Oryctolagus cuniculus Proteasome subunit beta (PSMB7) [G1SWK8]

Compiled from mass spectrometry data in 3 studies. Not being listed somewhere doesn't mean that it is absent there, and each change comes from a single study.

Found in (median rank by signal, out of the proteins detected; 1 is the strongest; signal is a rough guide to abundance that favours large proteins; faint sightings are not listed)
seminal plasma | rank 230 of 460 (1 study)
heart left ventricle | rank 2000 of 4300 (1 study)

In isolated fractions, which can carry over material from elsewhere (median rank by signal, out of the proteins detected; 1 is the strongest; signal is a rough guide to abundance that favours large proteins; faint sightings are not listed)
brain, extracellular vesicles | rank 260 of 1600 (1 study)